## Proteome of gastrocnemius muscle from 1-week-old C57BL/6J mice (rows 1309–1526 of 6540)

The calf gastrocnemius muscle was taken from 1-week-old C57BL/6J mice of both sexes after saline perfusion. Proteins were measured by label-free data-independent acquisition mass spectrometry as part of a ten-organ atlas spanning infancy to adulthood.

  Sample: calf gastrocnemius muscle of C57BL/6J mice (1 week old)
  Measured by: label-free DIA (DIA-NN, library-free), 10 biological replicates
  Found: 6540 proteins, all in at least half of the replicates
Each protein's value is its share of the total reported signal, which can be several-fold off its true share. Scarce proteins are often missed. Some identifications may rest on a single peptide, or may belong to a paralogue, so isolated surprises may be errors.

  Cyb5r1 (NADH-cytochrome b5 reductase 1) [Q9DB73] | 57 ppm
  Ogfr (Opioid growth factor receptor) [Q99PG2] | 57 ppm
  Ces1d (Carboxylesterase 1D) [Q8VCT4] | 57 ppm
  Nfu1 (NFU1 iron-sulfur cluster scaffold homolog, mitochondrial) [Q9QZ23] | 57 ppm
  Pfkfb2 (6-phosphofructo-2-kinase/fructose-2,6-bisphosphatase 2) [P70265] | 57 ppm
  Nt5c3a (Cytosolic 5'-nucleotidase 3A) [Q9D020] | 57 ppm
  Cat (Catalase) [P24270] | 57 ppm
  Lsm8 (U6 snRNA-associated Sm-like protein LSm8) [Q6ZWM4] | 57 ppm
  Myh7b (Myosin-7B) [A2AQP0] | 57 ppm
  Mtch2 (Mitochondrial carrier homolog 2) [Q791V5] | 57 ppm
  Gm10358 (Glyceraldehyde-3-phosphate dehydrogenase) [A0A1D5RLD8] | 57 ppm
  Serpinf1 (Pigment epithelium-derived factor) [P97298] | 57 ppm
  F13a1 (Coagulation factor XIII A chain) [Q8BH61] | 57 ppm
  Lamtor5 (Ragulator complex protein LAMTOR5) [Q9D1L9] | 57 ppm
  Srsf10 (Serine/arginine-rich splicing factor 10) [Q9R0U0] | 56 ppm
  Atp6v1a (V-type proton ATPase catalytic subunit A) [P50516] | 56 ppm
  Pclo (Protein piccolo) [Q9QYX7] | 56 ppm
  Pdpr (Pyruvate dehydrogenase phosphatase regulatory subunit, mitochondrial) [Q7TSQ8] | 56 ppm
  Coro1c (Coronin-1C) [Q9WUM4] | 56 ppm
  Anxa4 (Annexin A4) [P97429] | 56 ppm
  Cpped1 (Serine/threonine-protein phosphatase CPPED1) [Q8BFS6] | 56 ppm
  Stx12 (Syntaxin-12) [Q9ER00] | 56 ppm
  Tcea1 (Transcription elongation factor A protein 1) [P10711] | 56 ppm
  Glod4 (Glyoxalase domain-containing protein 4) [Q9CPV4] | 56 ppm
  Picalm (Phosphatidylinositol-binding clathrin assembly protein) [Q7M6Y3] | 56 ppm
  Dnm3 (Dynamin-3) [Q8BZ98] | 56 ppm
  Sms (Spermine synthase) [P97355] | 56 ppm
  Tbc1d15 (TBC1 domain family member 15) [Q9CXF4] | 56 ppm
  Dnajc8 (DnaJ homolog subfamily C member 8) [Q6NZB0] | 56 ppm
  Cast (Calpastatin) [P51125] | 56 ppm
  Sspn (Sarcospan) [Q62147] | 56 ppm
  Dnajb4 (DnaJ homolog subfamily B member 4) [Q9D832] | 56 ppm
  Ptgr2 (Prostaglandin reductase 2) [Q8VDQ1] | 55 ppm
  Itga5 (Integrin alpha-5) [P11688] | 55 ppm
  Anpep (Aminopeptidase N) [P97449] | 55 ppm
  Vasp (Vasodilator-stimulated phosphoprotein) [P70460] | 55 ppm
  Eif1 (Eukaryotic translation initiation factor 1) [P48024] | 55 ppm
  Krt2 (Keratin, type II cytoskeletal 2 epidermal) [Q3TTY5] | 55 ppm
  Lnpep (Leucyl-cystinyl aminopeptidase) [Q8C129] | 55 ppm
  Tomm6 (Mitochondrial import receptor subunit TOM6 homolog) [Q9CQN3] | 55 ppm
  Col11a1 (Collagen alpha-1(XI) chain) [Q61245] | 55 ppm
  Tpd52 (Tumor protein D52) [Q62393] | 55 ppm
  Prune1 (Exopolyphosphatase PRUNE1) [Q8BIW1] | 55 ppm
  Ighg1 (Ig gamma-1 chain C region, membrane-bound form) [P01869] | 55 ppm
  Lrrc20 (Leucine-rich repeat-containing protein 20) [Q8CI70] | 55 ppm
  F2 (Prothrombin) [P19221] | 55 ppm
  S100a13 (Protein S100-A13) [P97352] | 55 ppm
  Myh10 (Myosin-10) [Q61879] | 54 ppm
  Oat (Ornithine aminotransferase, mitochondrial) [P29758] | 54 ppm
  Iqgap1 (Ras GTPase-activating-like protein IQGAP1) [Q9JKF1] | 54 ppm
  Pgd (6-phosphogluconate dehydrogenase, decarboxylating) [Q9DCD0] | 54 ppm
  Fermt2 (Fermitin family homolog 2) [Q8CIB5] | 54 ppm
  Npepps (Puromycin-sensitive aminopeptidase) [Q11011] | 54 ppm
  Camk2g (Calcium/calmodulin-dependent protein kinase type II subunit gamma) [Q923T9] | 54 ppm
  Bzw1 (eIF5-mimic protein 2) [Q9CQC6] | 54 ppm
  Pcolce (Procollagen C-endopeptidase enhancer 1) [Q61398] | 54 ppm
  Adar (Double-stranded RNA-specific adenosine deaminase) [Q99MU3] | 54 ppm
  Bag6 (Large proline-rich protein BAG6) [Q9Z1R2] | 54 ppm
  Plpbp (Pyridoxal phosphate homeostasis protein) [Q9Z2Y8] | 54 ppm
  Prob1 (Proline-rich basic protein 1) [A0A087WR45] | 54 ppm
  Sf3b3 (Splicing factor 3B subunit 3) [Q921M3] | 54 ppm
  S100a4 (Protein S100-A4) [P07091] | 54 ppm
  Ilk (Scaffold protein ILK) [O55222] | 54 ppm
  Srrm2 (Serine/arginine repetitive matrix protein 2) [Q8BTI8] | 54 ppm
  Rad23a (UV excision repair protein RAD23 homolog A) [P54726] | 54 ppm
  Hdac2 (Histone deacetylase 2) [P70288] | 53 ppm
  Yap1 (Transcriptional coactivator YAP1) [P46938] | 53 ppm
  Serpinb1a (Leukocyte elastase inhibitor A) [Q9D154] | 53 ppm
  Synpo (Synaptopodin) [Q8CC35] | 53 ppm
  Skic8 (Superkiller complex protein 8) [Q9ERF3] | 53 ppm
  Cfap184 (Cilia- and flagella-associated protein 184) [Q9CR92] | 53 ppm
  Tpr (Nucleoprotein TPR) [F6ZDS4] | 53 ppm
  Aldh4a1 (Delta-1-pyrroline-5-carboxylate dehydrogenase, mitochondrial) [Q8CHT0] | 53 ppm
  Ubap2l (Ubiquitin-associated protein 2-like) [Q80X50] | 53 ppm
  Klc1 (Kinesin light chain 1) [O88447] | 53 ppm
  Slc25a24 (Mitochondrial adenyl nucleotide antiporter SLC25A24) [Q8BMD8] | 53 ppm
  Epdr1 (Mammalian ependymin-related protein 1) [Q99M71] | 53 ppm
  Col18a1 (Collagen alpha-1(XVIII) chain) [P39061] | 53 ppm
  Eif4a2 (Eukaryotic initiation factor 4A-II) [P10630] | 53 ppm
  Hprt1 (Hypoxanthine-guanine phosphoribosyltransferase) [P00493] | 53 ppm
  Mapk14 (Mitogen-activated protein kinase 14) [P47811] | 53 ppm
  Fabp2 (Fatty acid-binding protein, intestinal) [P55050] | 53 ppm
  Hyou1 (Hypoxia up-regulated protein 1) [Q9JKR6] | 53 ppm
  Rars1 (Arginine--tRNA ligase, cytoplasmic) [Q9D0I9] | 53 ppm
  Trmt112 (Multifunctional methyltransferase subunit TRM112-like protein) [Q9DCG9] | 53 ppm
  Ccdc71 (Coiled-coil domain-containing protein 71) [Q8VEG0] | 52 ppm
  Pdlim4 (PDZ and LIM domain protein 4) [P70271] | 52 ppm
  Mpi (Mannose-6-phosphate isomerase) [Q924M7] | 52 ppm
  Stat5b (Signal transducer and activator of transcription 5B) [P42232] | 52 ppm
  Mylk (Myosin light chain kinase, smooth muscle) [Q6PDN3] | 52 ppm
  Lpcat4 (Lysophospholipid acyltransferase LPCAT4) [Q6NVG1] | 52 ppm
  Tomm5 (Mitochondrial import receptor subunit TOM5 homolog) [B1AXP6] | 52 ppm
  Dsp (Desmoplakin) [E9Q557] | 52 ppm
  Lzic (Protein LZIC) [Q8K3C3] | 52 ppm
  Arl8b (ADP-ribosylation factor-like protein 8B) [Q9CQW2] | 52 ppm
  Niban1 (Protein Niban 1) [Q3UW53] | 52 ppm
  Pin1rt1 (Peptidyl-prolyl cis-trans isomerase) [Q3ULQ2] | 52 ppm
  Fkbp11 (Peptidyl-prolyl cis-trans isomerase FKBP11) [Q9D1M7] | 52 ppm
  Aars1 (Alanine--tRNA ligase, cytoplasmic) [Q8BGQ7] | 52 ppm
  Kif5b (Kinesin-1 heavy chain) [Q61768] | 52 ppm
  Itih3 (Inter-alpha-trypsin inhibitor heavy chain H3) [Q61704] | 52 ppm
  Sec61a1 (Protein transport protein Sec61 subunit alpha isoform 1) [P61620] | 52 ppm
  Pmpcb (Mitochondrial-processing peptidase subunit beta) [Q9CXT8] | 52 ppm
  Cndp2 (Cytosolic non-specific dipeptidase) [Q9D1A2] | 52 ppm
  Mat2b (Methionine adenosyltransferase 2 subunit beta) [Q99LB6] | 52 ppm
  Selenom (Selenoprotein M) [Q8VHC3] | 52 ppm
  Map7d1 (MAP7 domain-containing protein 1) [A2AJI0] | 51 ppm
  Jph1 (Junctophilin-1) [Q9ET80] | 51 ppm
  Mamdc4 (Apical endosomal glycoprotein) [A2AJA7] | 51 ppm
  Lamb2 (Laminin subunit beta-2) [Q61292] | 51 ppm
  Coro1b (Coronin-1B) [Q9WUM3] | 51 ppm
  Utrn (Utrophin) [E9Q6R7] | 51 ppm
  Cacna1s (Voltage-dependent L-type calcium channel subunit alpha-1S) [Q02789] | 51 ppm
  Hdhd2 (Haloacid dehalogenase-like hydrolase domain-containing protein 2) [Q3UGR5] | 51 ppm
  Dhx9 (ATP-dependent RNA helicase A) [O70133] | 51 ppm
  Maged2 (MAGE family member D2) [Q9ER67] | 51 ppm
  Adk (Adenosine kinase) [P55264] | 51 ppm
  Dcc (Netrin receptor DCC) [P70211] | 51 ppm
  Slmap (Sarcolemmal membrane-associated protein) [Q3URD3] | 51 ppm
  Vma21 (Vacuolar ATPase assembly integral membrane protein Vma21) [Q78T54] | 51 ppm
  Sec22b (Vesicle-trafficking protein SEC22b) [O08547] | 51 ppm
  Hmox2 (Heme oxygenase 2) [O70252] | 51 ppm
  Pgp (Glycerol-3-phosphate phosphatase) [Q8CHP8] | 51 ppm
  Gdi1 (Rab GDP dissociation inhibitor alpha) [P50396] | 51 ppm
  Angptl2 (Angiopoietin-related protein 2) [Q9R045] | 51 ppm
  Tubal3 (Tubulin alpha chain-like 3) [Q3UX10] | 51 ppm
  Rras2 (Ras-related protein R-Ras2) [P62071] | 51 ppm
  Cmya5 (Cardiomyopathy-associated protein 5) [Q70KF4] | 51 ppm
  Dbnl (Drebrin-like protein) [Q62418] | 51 ppm
  Stac3 (SH3 and cysteine-rich domain-containing protein 3) [Q8BZ71] | 51 ppm
  Ankrd2 (Ankyrin repeat domain-containing protein 2) [Q9WV06] | 50 ppm
  Ddx6 (Probable ATP-dependent RNA helicase DDX6) [P54823] | 50 ppm
  Comt (Catechol O-methyltransferase) [O88587] | 50 ppm
  Mcts1 (Malignant T-cell-amplified sequence 1) [Q9DB27] | 50 ppm
  Lmo7 (LIM domain only 7) [E9PYF4] | 50 ppm
  Slirp (SRA stem-loop-interacting RNA-binding protein, mitochondrial) [Q9D8T7] | 50 ppm
  Csnk2b (Casein kinase II subunit beta) [P67871] | 50 ppm
  Acsm3 (Acyl-coenzyme A synthetase ACSM3, mitochondrial) [Q3UNX5] | 50 ppm
  Pals2 (Protein PALS2) [Q9JLB0] | 50 ppm
  Pdcd6ip (Programmed cell death 6-interacting protein) [Q9WU78] | 50 ppm
  Ube2h (Ubiquitin-conjugating enzyme E2 H) [P62257] | 50 ppm
  Ubr5 (E3 ubiquitin-protein ligase UBR5) [Q80TP3] | 50 ppm
  Edf1 (Endothelial differentiation-related factor 1) [Q9JMG1] | 50 ppm
  Fgb (Fibrinogen beta chain) [Q8K0E8] | 50 ppm
  Rpl39 (Large ribosomal subunit protein eL39) [P62892] | 50 ppm
  Pex19 (Peroxisomal biogenesis factor 19) [Q8VCI5] | 50 ppm
  Pkia (cAMP-dependent protein kinase inhibitor alpha) [P63248] | 50 ppm
  Marcksl1 (MARCKS-related protein) [P28667] | 50 ppm
  Pabpn1 (Polyadenylate-binding protein 2) [Q8CCS6] | 50 ppm
  Gorasp2 (Golgi reassembly-stacking protein 2) [Q99JX3] | 50 ppm
  Yars1 (Tyrosine--tRNA ligase, cytoplasmic) [Q91WQ3] | 49 ppm
  Ddi2 (Protein DDI1 homolog 2) [A2ADY9] | 49 ppm
  Snap23 (Synaptosomal-associated protein 23) [O09044] | 49 ppm
  Bax (Apoptosis regulator BAX) [Q07813] | 49 ppm
  Metap2 (Methionine aminopeptidase 2) [O08663] | 49 ppm
  Apoc1 (Apolipoprotein C-I) [P34928] | 49 ppm
  Dazap1 (DAZ-associated protein 1) [Q9JII5] | 49 ppm
  Cdk16 (Cyclin-dependent kinase 16) [Q04735] | 49 ppm
  Mrrf (Ribosome-recycling factor, mitochondrial) [Q9D6S7] | 49 ppm
  Capn1 (Calpain-1 catalytic subunit) [O35350] | 49 ppm
  Cxcl15 (C-X-C motif chemokine 15) [Q9WVL7] | 48 ppm
  Fat1 (FAT atypical cadherin 1) [A0A1L1SQU7] | 48 ppm
  Tor1aip1 (Torsin-1A-interacting protein 1) [Q921T2] | 48 ppm
  Lrrc47 (Leucine-rich repeat-containing protein 47) [Q505F5] | 48 ppm
  Cdca3 (Cell division cycle-associated protein 3) [Q99M54] | 48 ppm
  Sec62 (Translocation protein SEC62) [Q8BU14] | 48 ppm
  Add1 (Alpha-adducin) [Q9QYC0] | 48 ppm
  Bag1 (BAG family molecular chaperone regulator 1) [Q60739] | 48 ppm
  Snrpd1 (Small nuclear ribonucleoprotein Sm D1) [P62315] | 48 ppm
  Eif6 (Eukaryotic translation initiation factor 6) [O55135] | 48 ppm
  Mapre3 (Microtubule-associated protein RP/EB family member 3) [Q6PER3] | 48 ppm
  Ahsa1 (Activator of 90 kDa heat shock protein ATPase homolog 1) [Q8BK64] | 48 ppm
  Hars1 (Histidine--tRNA ligase, cytoplasmic) [Q61035] | 48 ppm
  Lamtor1 (Ragulator complex protein LAMTOR1) [Q9CQ22] | 48 ppm
  Dtna (Dystrobrevin alpha) [Q9D2N4] | 48 ppm
  Coq6 (Ubiquinone biosynthesis monooxygenase COQ6, mitochondrial) [Q8R1S0] | 48 ppm
  Csrp1 (Cysteine and glycine-rich protein 1) [P97315] | 48 ppm
  Aifm1 (Apoptosis-inducing factor 1, mitochondrial) [Q9Z0X1] | 48 ppm
  Stfa1 (Stefin-1) [P35175] | 48 ppm
  Iars2 (Isoleucine--tRNA ligase, mitochondrial) [Q8BIJ6] | 48 ppm
  Phgdh (D-3-phosphoglycerate dehydrogenase) [Q61753] | 48 ppm
  Eif3f (Eukaryotic translation initiation factor 3 subunit F) [Q9DCH4] | 48 ppm
  Slc1a2 (Excitatory amino acid transporter 2) [P43006] | 48 ppm
  Gm2a (Ganglioside GM2 activator) [Q60648] | 48 ppm
  Tfrc (Transferrin receptor protein 1) [Q62351] | 48 ppm
  Hgs (Hepatocyte growth factor-regulated tyrosine kinase substrate) [Q99LI8] | 47 ppm
  Cbx3 (Chromobox protein homolog 3) [P23198] | 47 ppm
  Hip1 (Huntingtin-interacting protein 1) [Q8VD75] | 47 ppm
  Igsf1 (Immunoglobulin superfamily member 1) [Q7TQA1] | 47 ppm
  Gcn1 (Stalled ribosome sensor GCN1) [E9PVA8] | 47 ppm
  Snta1 (Alpha-1-syntrophin) [Q61234] | 47 ppm
  Arpc1b (Actin-related protein 2/3 complex subunit 1B) [Q9WV32] | 47 ppm
  Dnpep (Aspartyl aminopeptidase) [Q9Z2W0] | 47 ppm
  Tmed4 (Transmembrane emp24 domain-containing protein 4) [Q8R1V4] | 47 ppm
  Sgcd (Delta-sarcoglycan) [P82347] | 47 ppm
  Crybg1 (Crystallin beta-gamma domain-containing 1) [A0A0G2JG52] | 47 ppm
  Pycr2 (Pyrroline-5-carboxylate reductase 2) [Q922Q4] | 47 ppm
  Mest (Mesoderm-specific transcript protein) [Q07646] | 47 ppm
  Snx5 (Sorting nexin-5) [Q9D8U8] | 47 ppm
  Pcyt1a (Choline-phosphate cytidylyltransferase A) [P49586] | 47 ppm
  U2af2 (Splicing factor U2AF 65 kDa subunit) [P26369] | 47 ppm
  Fkbp7 (Peptidyl-prolyl cis-trans isomerase FKBP7) [O54998] | 47 ppm
  Shmt2 (Serine hydroxymethyltransferase, mitochondrial) [Q9CZN7] | 47 ppm
  Snrpc (U1 small nuclear ribonucleoprotein C) [Q62241] | 47 ppm
  Eif3l (Eukaryotic translation initiation factor 3 subunit L) [Q8QZY1] | 47 ppm
  Eml6 (Echinoderm microtubule-associated protein-like 6) [Q5SQM0] | 47 ppm
  Xpo1 (Exportin-1) [Q6P5F9] | 46 ppm
  Api5 (Apoptosis inhibitor 5) [O35841] | 46 ppm
  Bola1 (BolA-like protein 1) [Q9D8S9] | 46 ppm
  Golga4 (Golgin subfamily A member 4) [Q91VW5] | 46 ppm
  Strap (Serine-threonine kinase receptor-associated protein) [Q9Z1Z2] | 46 ppm
  Ube2z (Ubiquitin-conjugating enzyme E2 Z) [Q3UE37] | 46 ppm
  Serpina3n (Serine protease inhibitor A3N) [Q91WP6] | 46 ppm
  Dhrs7c (Dehydrogenase/reductase SDR family member 7C) [Q8CHS7] | 46 ppm
  Etf1 (Eukaryotic peptide chain release factor subunit 1) [Q8BWY3] | 46 ppm
  Rbbp4 (Histone-binding protein RBBP4) [Q60972] | 46 ppm
  Thop1 (Thimet oligopeptidase) [Q8C1A5] | 46 ppm
  Smc2 (Structural maintenance of chromosomes protein 2) [Q8CG48] | 46 ppm